Title: Zinc transporter ZIP12 (SLC39A12) in Homo sapiens

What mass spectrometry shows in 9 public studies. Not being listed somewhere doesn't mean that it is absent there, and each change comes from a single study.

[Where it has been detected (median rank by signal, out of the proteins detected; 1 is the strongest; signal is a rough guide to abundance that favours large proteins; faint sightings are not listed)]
- medulla oblongata: rank 1100 of 2900 (1 study)
- CA1 region of hippocampus: rank 3100 of 5300 (1 study)
- hippocampus: rank 3200 of 5300 (1 study)
- cerebral cortex: rank 3400 of 6200 (2 studies, 3200 to 3700)
- entorhinal cortex: rank 3200 of 4800 (1 study)

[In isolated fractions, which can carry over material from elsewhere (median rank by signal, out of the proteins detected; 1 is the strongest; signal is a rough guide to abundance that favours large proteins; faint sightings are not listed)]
- cerebrospinal fluid, extracellular vesicles: rank 120 of 1300 (1 study)
- retinal pigment epithelium, mitochondria-enriched fraction: rank 350 of 4100 (1 study)

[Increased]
- Alzheimer's disease (Braak 4-6) vs non-demented controls (Braak 0-3) [frontal cortex tissue homogenates from human donors]: 1.5-fold (n=30)
- semantic dementia vs non-demented controls [laser-microdissected grey matter of temporal cortex from human post-mortem brain]: 1.8-fold (n=22)

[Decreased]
- 12 h after enzymatic dissociation vs undissociated monolayer [human induced pluripotent stem cell-derived retinal pigment epithelium monolayers]: 2.3-fold (n=3)
- 48 h after enzymatic dissociation vs undissociated monolayer [human induced pluripotent stem cell-derived retinal pigment epithelium monolayers]: 3.3-fold (n=3)